Mus musculus Tmem237, Transmembrane protein 237

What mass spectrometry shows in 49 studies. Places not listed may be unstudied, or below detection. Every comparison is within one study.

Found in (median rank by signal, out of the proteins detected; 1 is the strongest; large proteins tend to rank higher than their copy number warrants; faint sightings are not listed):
- pancreatic cancer cells; rank 1200 of 7100 (1 study)
- C2C12 cells; rank 2200 of 7200 (1 study)
- retina; rank 2500 of 4600 (8 studies, middle half 2000 to 3000)
- embryonic stem cells; rank 2900 of 4900 (3 studies, 2700 to 3600)
- embryonic fibroblasts; rank 3600 of 6900 (2 studies, 1800 to 5500)
- MEF cells; rank 3200 of 5100 (1 study)
- Ba/F3 cells; rank 3200 of 4900 (1 study)
- mIMCD-3 cells; rank 3100 of 4700 (1 study)
- podocytes; rank 3900 of 7400 (1 study)
- tenocytes; rank 3700 of 6200 (1 study)
- cortex; rank 3900 of 6700 (1 study)
- neural retina; rank 4100 of 6200 (2 studies, 3700 to 4500)
- hippocampus; rank 4400 of 6800 (3 studies, 3500 to 5300)
- kidney; rank 4600 of 6800 (1 study)
- muscle stem cells; rank 4700 of 6900 (1 study)
- IMG microglial cells; rank 5000 of 7300 (1 study)

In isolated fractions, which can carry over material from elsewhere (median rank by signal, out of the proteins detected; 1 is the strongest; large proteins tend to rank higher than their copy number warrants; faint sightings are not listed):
- M1 myeloid leukemia cells, cell surface; rank 230 of 800 (1 study)
- C2C12 cells, nucleus; rank 1100 of 5800 (1 study)
- retina photoreceptor segments, photoreceptor segments; rank 840 of 3000 (1 study)

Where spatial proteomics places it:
- plasma membrane; cortical neurons, E14TG2a cells

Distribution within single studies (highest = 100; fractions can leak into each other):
- fractions of neural stem cells: nucleus 100, whole 28, cytosol 17
- fractions of 4T1 cells: motile vesicles 100, small extracellular vesicles 38, 2800 g pellet 34, large extracellular vesicles 24, down to blebbisomes 9

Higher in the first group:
- mouse embryonic stem cells (E14TG2a) differentiated towards epiblast-like cells; 72 h of epiblast-like cell induction vs untreated: 1.6× (n=4)
- mouse embryonic stem cell-derived gastruloids; 120 h vs 0 h: 1.6× (n=3)
- hematopoietic stem cells from mice; Igf2bp2 overexpression vs empty vector: 3.2× (n=5)
- cultured primary mouse mast cells; IL-4 vs untreated: quantified only in IL-4 (n=4)
- cultured primary mouse mast cells; IgE and IL-4 vs untreated: quantified only in IgE + IL-4 (n=4)
- cultured primary mouse mast cells; IgE and IL-33 vs untreated: quantified only in IgE + IL-33 (n=4)
- cultured primary mouse mast cells; IL-4 and IL-33 vs untreated: quantified only in IL-4 + IL-33 (n=4)
- cultured primary mouse mast cells; IgE, IL-4 and IL-33 vs untreated: quantified only in IgE + IL-4 + IL-33 (n=4)
- sciatic nerve of 4-week-old female mice; spared nerve injury vs sham surgery, 14 days after: quantified only in female 4w SNI d14 (n=5)
- sorted male germ cells from mouse testis; early pachytene vs zygotene spermatocytes: 1.9× (n=3)
- sorted male germ cells from mouse testis; early diplotene vs late pachytene spermatocytes: quantified only in Early diplotene (n=3)

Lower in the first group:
- secreted proteins in concentrated culture supernatant of mouse 9091 pancreatic cancer cells; trametinib plus nintedanib (3 days) vs untreated: quantified only in 9091 control (n=3)
- secreted proteins in concentrated culture supernatant of mouse 9091 pancreatic cancer cells; trametinib plus nintedanib (7 days) vs untreated: quantified only in 9091 control (n=3)
- brain of C57BL/6J mice; 4 weeks vs 1 week of age: 1.8× (n=9)
- kidney of C57BL/6J mice; 4 weeks vs 1 week of age: 1.5× (n=10)
- Lin-negative leukemia stem cells sorted from spleens of leukemic mice; Slc6a6 (TauT) knockout vs wild type: 1.8× (n=5)

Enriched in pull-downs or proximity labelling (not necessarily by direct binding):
- streptavidin pull-downs from biotin-labelled mouse IMCD3 cells; cilia-targeted BioID2 vs BioID2 alone, both wild type: 3.7× (n=6, technical repeats)

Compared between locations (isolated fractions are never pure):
- extracellular vesicles from mouse 4T1 breast cancer cells; MoVes vs small EVs: 2.3× higher (n=3)
- extracellular vesicles from mouse 4T1 breast cancer cells; MoVes vs large EVs: 3× higher (n=3)
- mouse neural stem cells; nucleus vs whole cell input: 3.3× higher (n=4)
- mouse neural stem cells; nucleus vs cytosol: 5.4× higher (n=4)
- Mus musculus; outer nuclear layer vs photoreceptor segments, in control mice: 10× lower (n=6)
- Mus musculus T-cell blasts; TIS vs parental cell lysate: quantified only in CD8 TIS (n=3)

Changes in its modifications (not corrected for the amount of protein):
- S119 phosphorylation (Q3V0J1): mouse Ba/F3 pro-B cells expressing JAK2; JAK2 V617F vs wild-type JAK2, both untreated: quantified only in V617F untreated (n=4)
- S119 phosphorylation (Q3V0J1): ULK1/ULK2 double knockout mouse embryonic fibroblasts; HBSS starvation (1 h) vs fed DMEM, in ULK1-re-expressing cells: 1.6× higher (n=5)
- S126 phosphorylation (Q3V0J1): quiescent primary lung fibroblasts from mice, grown to confluence in culture; 32 °C vs 37 °C, both in 350 mOsm/l medium: 1.4× higher (n=2)
- T118 phosphorylation (Q3V0J1): ULK1/ULK2 double knockout mouse embryonic fibroblasts; human ULK1 re-expression vs vector control, both starved in HBSS: 6.7× higher (n=5)
- Y163 phosphotyrosine (Q3V0J1): mouse NMuMG mammary epithelial cells stably expressing the indicated construct; Fgfr2 lacking exon 18 vs full-length Fgfr2: 1.7× lower (n=3)